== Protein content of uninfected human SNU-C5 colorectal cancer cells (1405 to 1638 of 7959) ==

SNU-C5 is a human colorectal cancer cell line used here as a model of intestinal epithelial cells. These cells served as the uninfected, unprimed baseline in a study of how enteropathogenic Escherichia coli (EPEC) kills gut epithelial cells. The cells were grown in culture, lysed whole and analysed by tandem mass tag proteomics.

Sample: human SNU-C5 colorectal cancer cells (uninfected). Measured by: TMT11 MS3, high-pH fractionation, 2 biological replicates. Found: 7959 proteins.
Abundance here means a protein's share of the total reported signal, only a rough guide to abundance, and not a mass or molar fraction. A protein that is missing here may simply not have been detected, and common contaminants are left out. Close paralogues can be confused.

rank,symbol,accession,name,amount (ppm)
1405,CSNK2A2,P19784,Casein kinase II subunit alpha',190
1406,FXR1,P51114,RNA-binding protein FXR1,190
1407,UBE2C,O00762,Ubiquitin-conjugating enzyme E2 C,190
1408,PSMD14,O00487,26S proteasome non-ATPase regulatory subunit 14,190
1409,CAPZA1,P52907,F-actin-capping protein subunit alpha-1,190
1410,ZFYVE16,Q7Z3T8,Zinc finger FYVE domain-containing protein 16,190
1411,NFXL1,Q6ZNB6,NF-X1-type zinc finger protein NFXL1,190
1412,WASHC5,Q12768,WASH complex subunit 5,190
1413,ESYT2,A0FGR8,Extended synaptotagmin-2,190
1414,DHX37,Q8IY37,Probable ATP-dependent RNA helicase DHX37,190
1415,PARP4,Q9UKK3,Protein mono-ADP-ribosyltransferase PARP4,190
1416,RO60,P10155,RNA-binding protein RO60,190
1417,BRIX1,Q8TDN6,Ribosome biogenesis protein BRX1 homolog,190
1418,NXF1,Q9UBU9,Nuclear RNA export factor 1,190
1419,ANKFY1,Q9P2R3,Rabankyrin-5,190
1420,S100A11,P31949,Protein S100-A11,190
1421,RBBP6,Q7Z6E9,E3 ubiquitin-protein ligase RBBP6,190
1422,PTMA,P06454,Prothymosin alpha,190
1423,PIK3C2A,O00443,Phosphatidylinositol 4-phosphate 3-kinase C2 domain-containing subunit alpha,190
1424,PTGES2,Q9H7Z7,Prostaglandin E synthase 2,190
1425,NHERF2,Q15599,Na(+)/H(+) exchange regulatory cofactor NHE-RF2,190
1426,HMGN1,P05114,Non-histone chromosomal protein HMG-14,190
1427,MRPL12,P52815,Large ribosomal subunit protein bL12m,190
1428,U2AF1,Q01081,Splicing factor U2AF 35 kDa subunit,190
1429,PLRG1,O43660,Pleiotropic regulator 1,190
1430,RAD21,O60216,Double-strand-break repair protein rad21 homolog,190
1431,PCK2,Q16822,"Phosphoenolpyruvate carboxykinase [GTP], mitochondrial",190
1432,DFFA,O00273,DNA fragmentation factor subunit alpha,190
1433,GGH,Q92820,Gamma-glutamyl hydrolase,190
1434,OAT,P04181,"Ornithine aminotransferase, mitochondrial",190
1435,CNN3,Q15417,Calponin-3,190
1436,ETFA,P13804,"Electron transfer flavoprotein subunit alpha, mitochondrial",190
1437,TPD52,P55327,Tumor protein D52,190
1438,DECR1,Q16698,"2,4-dienoyl-CoA reductase [(3E)-enoyl-CoA-producing], mitochondrial",190
1439,SCFD1,Q8WVM8,Sec1 family domain-containing protein 1,190
1440,KHDRBS1,Q07666,"KH domain-containing, RNA-binding, signal transduction-associated protein 1",190
1441,IST1,P53990,IST1 homolog,190
1442,CORO1B,Q9BR76,Coronin-1B,190
1443,BPTF,Q12830,Nucleosome-remodeling factor subunit BPTF,190
1444,SNAP23,O00161,Synaptosomal-associated protein 23,190
1445,JPT2,Q9H910,Jupiter microtubule associated homolog 2,190
1446,SHTN1,A0MZ66,Shootin-1,190
1447,LIG1,P18858,DNA ligase 1,190
1448,PPP3R1,P63098,Calcineurin subunit B type 1,190
1449,HMBS,P08397,Porphobilinogen deaminase,190
1450,BAG3,O95817,BAG family molecular chaperone regulator 3,190
1451,TRMT5,Q32P41,tRNA (guanine(37)-N(1))-methyltransferase,190
1452,CLIC4,Q9Y696,Chloride intracellular channel protein 4,190
1453,CDK5RAP3,Q96JB5,CDK5 regulatory subunit-associated protein 3,190
1454,BIN1,O00499,Myc box-dependent-interacting protein 1,190
1455,ZCCHC8,Q6NZY4,Zinc finger CCHC domain-containing protein 8,190
1456,GRWD1,Q9BQ67,Glutamate-rich WD repeat-containing protein 1,190
1457,AASDHPPT,Q9NRN7,L-aminoadipate-semialdehyde dehydrogenase-phosphopantetheinyl transferase,190
1458,PPP2R2A,P63151,Serine/threonine-protein phosphatase 2A 55 kDa regulatory subunit B alpha isoform,190
1459,RPS23,P62266,Small ribosomal subunit protein uS12,190
1460,IGF2BP2,Q9Y6M1,Insulin-like growth factor 2 mRNA-binding protein 2,190
1461,FDPS,P14324,Farnesyl pyrophosphate synthase,190
1462,INTS13,Q9NVM9,Integrator complex subunit 13,190
1463,CWF19L1,Q69YN2,CWF19-like protein 1,190
1464,THOC1,Q96FV9,THO complex subunit 1,190
1465,CDV3,Q9UKY7,Protein CDV3 homolog,180
1466,FMR1,Q06787,Fragile X messenger ribonucleoprotein 1,180
1467,ECT2,Q9H8V3,Protein ECT2,180
1468,CSNK1A1,P48729,Casein kinase I isoform alpha,180
1469,AP1M2,Q9Y6Q5,AP-1 complex subunit mu-2,180
1470,COPS5,Q92905,COP9 signalosome complex subunit 5,180
1471,TBRG4,Q969Z0,FAST kinase domain-containing protein 4,180
1472,TNPO3,Q9Y5L0,Transportin-3,180
1473,GTF2B,Q00403,Transcription initiation factor IIB,180
1474,WDR36,Q8NI36,WD repeat-containing protein 36,180
1475,NQO1,P15559,NAD(P)H dehydrogenase [quinone] 1,180
1476,AIMP2,Q13155,Aminoacyl tRNA synthase complex-interacting multifunctional protein 2,180
1477,CKAP2,Q8WWK9,Cytoskeleton-associated protein 2,180
1478,MECP2,P51608,Methyl-CpG-binding protein 2,180
1479,NDUFAF2,Q8N183,NADH dehydrogenase [ubiquinone] 1 alpha subcomplex assembly factor 2,180
1480,DYNC1LI2,O43237,Cytoplasmic dynein 1 light intermediate chain 2,180
1481,SVIL,O95425,Supervillin,180
1482,CCNB1,P14635,G2/mitotic-specific cyclin-B1,180
1483,MRPL11,Q9Y3B7,Large ribosomal subunit protein uL11m,180
1484,WDR11,Q9BZH6,WD repeat-containing protein 11,180
1485,GSPT1,P15170,Eukaryotic peptide chain release factor GTP-binding subunit ERF3A,180
1486,QNG1,Q5T6V5,Queuosine 5'-phosphate N-glycosylase/hydrolase,180
1487,SYAP1,Q96A49,Synapse-associated protein 1,180
1488,HSPB1,P04792,Heat shock protein beta-1,180
1489,RBM15,Q96T37,RNA-binding protein 15,180
1490,VWA8,A3KMH1,von Willebrand factor A domain-containing protein 8,180
1491,ANK3,Q12955,Ankyrin-3,180
1492,NDUFS3,O75489,"NADH dehydrogenase [ubiquinone] iron-sulfur protein 3, mitochondrial",180
1493,FARSA,Q9Y285,Phenylalanine--tRNA ligase alpha subunit,180
1494,SNAP29,O95721,Synaptosomal-associated protein 29,180
1495,WRNIP1,Q96S55,ATPase WRNIP1,180
1496,RABEP1,Q15276,Rab GTPase-binding effector protein 1,180
1497,CIP2A,Q8TCG1,Protein CIP2A,180
1498,MRPS27,Q92552,Small ribosomal subunit protein mS27,180
1499,CLTB,P09497,Clathrin light chain B,180
1500,GAR1,Q9NY12,H/ACA ribonucleoprotein complex subunit 1,180
1501,RAB14,P61106,Ras-related protein Rab-14,180
1502,LNPEP,Q9UIQ6,Leucyl-cystinyl aminopeptidase,180
1503,SCAF8,Q9UPN6,SR-related and CTD-associated factor 8,180
1504,CEP131,Q9UPN4,Centrosomal protein of 131 kDa,180
1505,PEPD,P12955,Xaa-Pro dipeptidase,180
1506,ANAPC7,Q9UJX3,Anaphase-promoting complex subunit 7,180
1507,SLMAP,Q14BN4,Sarcolemmal membrane-associated protein,180
1508,NELFB,Q8WX92,Negative elongation factor B,180
1509,VPS26A,O75436,Vacuolar protein sorting-associated protein 26A,180
1510,IVD,P26440,"Isovaleryl-CoA dehydrogenase, mitochondrial",180
1511,RACGAP1,Q9H0H5,Rac GTPase-activating protein 1,180
1512,USP47,Q96K76,Ubiquitin carboxyl-terminal hydrolase 47,180
1513,PPP4R3A,Q6IN85,Serine/threonine-protein phosphatase 4 regulatory subunit 3A,180
1514,ADK,P55263,Adenosine kinase,180
1515,SERPINB6,P35237,Serpin B6,180
1516,SDAD1,Q9NVU7,Protein SDA1 homolog,180
1517,MTAP,Q13126,S-methyl-5'-thioadenosine phosphorylase,180
1518,TACC3,Q9Y6A5,Transforming acidic coiled-coil-containing protein 3,180
1519,IDH3B,O43837,"Isocitrate dehydrogenase [NAD] subunit beta, mitochondrial",180
1520,TXNDC17,Q9BRA2,Thioredoxin domain-containing protein 17,180
1521,DHFR,P00374,Dihydrofolate reductase,180
1522,LSM6,P62312,U6 snRNA-associated Sm-like protein LSm6,180
1523,CPD,O75976,Carboxypeptidase D,180
1524,ANP32B,Q92688,Acidic leucine-rich nuclear phosphoprotein 32 family member B,180
1525,RTKN,Q9BST9,Rhotekin,180
1526,CCDC86,Q9H6F5,Coiled-coil domain-containing protein 86,180
1527,PSMG2,Q969U7,Proteasome assembly chaperone 2,180
1528,SPTLC2,O15270,Serine palmitoyltransferase 2,180
1529,GNL3L,Q9NVN8,Guanine nucleotide-binding protein-like 3-like protein,180
1530,COX5A,P20674,"Cytochrome c oxidase subunit 5A, mitochondrial",180
1531,BCAS2,O75934,Pre-mRNA-splicing factor SPF27,180
1532,UBE2K,P61086,Ubiquitin-conjugating enzyme E2 K,180
1533,PLEKHA5,Q9HAU0,Pleckstrin homology domain-containing family A member 5,180
1534,PELP1,Q8IZL8,"Proline-, glutamic acid- and leucine-rich protein 1",180
1535,UBE4A,Q14139,Ubiquitin conjugation factor E4 A,180
1536,RBM10,P98175,RNA-binding protein 10,180
1537,RSU1,Q15404,Ras suppressor protein 1,180
1538,ECHS1,P30084,"Enoyl-CoA hydratase, mitochondrial",180
1539,LRPAP1,P30533,Alpha-2-macroglobulin receptor-associated protein,180
1540,GOLGA5,Q8TBA6,Golgin subfamily A member 5,180
1541,MRPL47,Q9HD33,Large ribosomal subunit protein uL29m,180
1542,PURA,Q00577,Transcriptional activator protein Pur-alpha,180
1543,ZC2HC1A,Q96GY0,Zinc finger C2HC domain-containing protein 1A,180
1544,AFG2A,Q8NB90,ATPase family gene 2 protein homolog A,180
1545,UQCRFS1,P47985,"Cytochrome b-c1 complex subunit Rieske, mitochondrial",180
1546,GORASP2,Q9H8Y8,Golgi reassembly-stacking protein 2,180
1547,PLCB3,Q01970,"1-phosphatidylinositol 4,5-bisphosphate phosphodiesterase beta-3",180
1548,GATD3B,A0A0B4J2D5,"Glutamine amidotransferase-like class 1 domain-containing protein 3B, mitochondrial",170
1549,ECH1,Q13011,"Delta(3,5)-Delta(2,4)-dienoyl-CoA isomerase, mitochondrial",170
1550,EPS8,Q12929,Epidermal growth factor receptor kinase substrate 8,170
1551,ILKAP,Q9H0C8,Integrin-linked kinase-associated serine/threonine phosphatase 2C,170
1552,NUP54,Q7Z3B4,Nucleoporin p54,170
1553,ACADM,P11310,"Medium-chain specific acyl-CoA dehydrogenase, mitochondrial",170
1554,NDUFS2,O75306,"NADH dehydrogenase [ubiquinone] iron-sulfur protein 2, mitochondrial",170
1555,RANBP6,O60518,Ran-binding protein 6,170
1556,PALS1,Q8N3R9,Protein PALS1,170
1557,NUCB2,P80303,Nucleobindin-2,170
1558,PRDX4,Q13162,Peroxiredoxin-4,170
1559,GTF2F2,P13984,General transcription factor IIF subunit 2,170
1560,GCLC,P48506,Glutamate--cysteine ligase catalytic subunit,170
1561,TRIP13,Q15645,Pachytene checkpoint protein 2 homolog,170
1562,FAM98B,Q52LJ0,Protein FAM98B,170
1563,PPIG,Q13427,Peptidyl-prolyl cis-trans isomerase G,170
1564,AKAP9,Q99996,A-kinase anchor protein 9,170
1565,RRP9,O43818,U3 small nucleolar RNA-interacting protein 2,170
1566,ANXA7,P20073,Annexin A7,170
1567,TARS2,Q9BW92,"Threonine--tRNA ligase, mitochondrial",170
1568,MORC2,Q9Y6X9,ATPase MORC2,170
1569,BPNT1,O95861,"3'(2'),5'-bisphosphate nucleotidase 1",170
1570,UFD1,Q92890,Ubiquitin recognition factor in ER-associated degradation protein 1,170
1571,PFKL,P17858,"ATP-dependent 6-phosphofructokinase, liver type",170
1572,KLC2,Q9H0B6,Kinesin light chain 2,170
1573,PSMB6,P28072,Proteasome subunit beta type-6,170
1574,DOCK1,Q14185,Dedicator of cytokinesis protein 1,170
1575,EDC3,Q96F86,Enhancer of mRNA-decapping protein 3,170
1576,USP39,Q53GS9,Ubiquitin carboxyl-terminal hydrolase 39,170
1577,NAA35,Q5VZE5,"N-alpha-acetyltransferase 35, NatC auxiliary subunit",170
1578,ZW10,O43264,Centromere/kinetochore protein zw10 homolog,170
1579,S100A2,P29034,Protein S100-A2,170
1580,MRPL1,Q9BYD6,Large ribosomal subunit protein uL1m,170
1581,WDR46,O15213,WD repeat-containing protein 46,170
1582,AGO2,Q9UKV8,Protein argonaute-2,170
1583,GOLGA2,Q08379,Golgin subfamily A member 2,170
1584,CDCP1,Q9H5V8,CUB domain-containing protein 1,170
1585,POFUT1,Q9H488,GDP-fucose protein O-fucosyltransferase 1,170
1586,METAP1,P53582,Methionine aminopeptidase 1,170
1587,NUSAP1,Q9BXS6,Nucleolar and spindle-associated protein 1,170
1588,STRBP,Q96SI9,Spermatid perinuclear RNA-binding protein,170
1589,SUCLG1,P53597,"Succinate--CoA ligase [ADP/GDP-forming] subunit alpha, mitochondrial",170
1590,ECHDC1,Q9NTX5,Ethylmalonyl-CoA decarboxylase,170
1591,SRPRA,P08240,Signal recognition particle receptor subunit alpha,170
1592,PMPCA,Q10713,Mitochondrial-processing peptidase subunit alpha,170
1593,SUPV3L1,Q8IYB8,"ATP-dependent RNA helicase SUPV3L1, mitochondrial",170
1594,PWP2,Q15269,Periodic tryptophan protein 2 homolog,170
1595,NDUFV1,P49821,"NADH dehydrogenase [ubiquinone] flavoprotein 1, mitochondrial",170
1596,NACA,Q13765,Nascent polypeptide-associated complex subunit alpha,170
1597,GNL1,P36915,Guanine nucleotide-binding protein-like 1,170
1598,PPP6C,O00743,Serine/threonine-protein phosphatase 6 catalytic subunit,170
1599,CC2D1A,Q6P1N0,Coiled-coil and C2 domain-containing protein 1A,170
1600,TBC1D15,Q8TC07,TBC1 domain family member 15,170
1601,PAFAH1B3,Q15102,Platelet-activating factor acetylhydrolase IB subunit alpha1,170
1602,SCAF11,Q99590,Protein SCAF11,170
1603,ANP32A,P39687,Acidic leucine-rich nuclear phosphoprotein 32 family member A,170
1604,YTHDF2,Q9Y5A9,YTH domain-containing family protein 2,170
1605,NCEH1,Q6PIU2,Neutral cholesterol ester hydrolase 1,170
1606,ARHGDIA,P52565,Rho GDP-dissociation inhibitor 1,170
1607,DYNC1I2,Q13409,Cytoplasmic dynein 1 intermediate chain 2,170
1608,HAUS6,Q7Z4H7,HAUS augmin-like complex subunit 6,170
1609,ILK,Q13418,Scaffold protein ILK,170
1610,HCCS,P53701,Holocytochrome c-type synthase,170
1611,RPS20,P60866,Small ribosomal subunit protein uS10,170
1612,DCPS,Q96C86,m7GpppX diphosphatase,170
1613,POLR1E,Q9GZS1,DNA-directed RNA polymerase I subunit RPA49,170
1614,CHAF1A,Q13111,Chromatin assembly factor 1 subunit A,170
1615,LCLAT1,Q6UWP7,Lysocardiolipin acyltransferase 1,170
1616,SH3BP1,Q9Y3L3,SH3 domain-binding protein 1,170
1617,SSR1,P43307,Translocon-associated protein subunit alpha,170
1618,UTP18,Q9Y5J1,U3 small nucleolar RNA-associated protein 18 homolog,170
1619,ATP6V0D1,P61421,V-type proton ATPase subunit d 1,170
1620,ABR,Q12979,Active breakpoint cluster region-related protein,170
1621,SEC22B,O75396,Vesicle-trafficking protein SEC22b,170
1622,RPRD1B,Q9NQG5,Regulation of nuclear pre-mRNA domain-containing protein 1B,170
1623,RAB1A,P62820,Ras-related protein Rab-1A,170
1624,GALNT2,Q10471,Polypeptide N-acetylgalactosaminyltransferase 2,170
1625,STAT6,P42226,Signal transducer and activator of transcription 6,170
1626,TBCD,Q9BTW9,Tubulin-specific chaperone D,170
1627,DNAJC10,Q8IXB1,DnaJ homolog subfamily C member 10,170
1628,WARS1,P23381,"Tryptophan--tRNA ligase, cytoplasmic",170
1629,DNPEP,Q9ULA0,Aspartyl aminopeptidase,170
1630,TMED10,P49755,Transmembrane emp24 domain-containing protein 10,170
1631,HERC2,O95714,E3 ubiquitin-protein ligase HERC2,170
1632,WDR5,P61964,WD repeat-containing protein 5,170
1633,TIMM50,Q3ZCQ8,Mitochondrial import inner membrane translocase subunit TIM50,170
1634,PEX19,P40855,Peroxisomal biogenesis factor 19,170
1635,WDFY1,Q8IWB7,WD repeat and FYVE domain-containing protein 1,170
1636,CAPN7,Q9Y6W3,Calpain-7,170
1637,GPRC5A,Q8NFJ5,Retinoic acid-induced protein 3,170
1638,SCRN1,Q12765,Secernin-1,170